Title: Uncharacterized protein (Rv0184) in Mycobacterium tuberculosis

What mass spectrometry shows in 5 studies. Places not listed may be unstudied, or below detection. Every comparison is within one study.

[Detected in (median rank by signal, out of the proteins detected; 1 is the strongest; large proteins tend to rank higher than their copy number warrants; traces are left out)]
cultured cells  #1300 of 2600 (3 studies, 1100 to 1300)

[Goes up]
Mycobacterium tuberculosis H37Rv cultures in Sauton's medium; zinc-limited vs zinc-replete medium: 7.4-fold (n=3)
Mycobacterium tuberculosis H37Ra cells grown in 7H9 medium with OADC; corramycin (0.125x MIC, 5 d) vs DMSO: 21-fold (n=4)

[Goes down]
Mycobacterium tuberculosis H37Rv cultured in Middlebrook 7H9 broth; DETA/NO (20 h) vs untreated: 2.7-fold (n=3)